Title: qoxB (Quinol oxidase subunit 1) in Bacillus subtilis

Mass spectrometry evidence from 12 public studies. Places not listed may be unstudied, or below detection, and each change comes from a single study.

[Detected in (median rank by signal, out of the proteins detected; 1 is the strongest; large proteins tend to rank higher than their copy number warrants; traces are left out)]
  spores  #490 of 1500 (2 studies, 370 to 610)
  cultured cells  #550 of 1700 (8 studies, middle half 380 to 610)
  pellicle biofilm  #680 of 2500 (1 study)
  spores and germinating cells  #1000 of 1500 (1 study)

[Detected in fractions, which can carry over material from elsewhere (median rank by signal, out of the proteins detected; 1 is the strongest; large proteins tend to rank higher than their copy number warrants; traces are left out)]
  cultured cells, soluble fraction  #490 of 1700 (1 study)

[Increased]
  ymcA deletion vs wild type, before heat shock [Bacillus subtilis cultures grown in LB medium at 37 °C]: 1.7× (n=3)
  transition phase vs late exponential phase, wild type [Bacillus subtilis 168 cells grown in LB]: 1.6× (n=4)

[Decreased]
  3% ethanol (60 min) vs untreated [Bacillus subtilis PY79 wild-type cells]: 1.9× (n=3)
  3% ethanol (60 min) vs untreated, in stressosome deletion strain [Bacillus subtilis PY79 cells with clean deletion of rsbRA-rsbS and all other stressosome components]: 2× (n=3)
  3% ethanol (60 min) vs untreated, in rsbRA/rsbS stop-codon strain [Bacillus subtilis PY79 cells with stop codons in rsbRA and rsbS and deletion of other stressosome components]: 2.7× (n=3)
  30 min at 54 °C vs before heat shock, ymcA deletion [Bacillus subtilis cultures grown in LB medium at 37 °C]: 1.8× (n=3)
  60 min at 54 °C vs before heat shock, ymcA deletion [Bacillus subtilis cultures grown in LB medium at 37 °C]: 2.1× (n=3)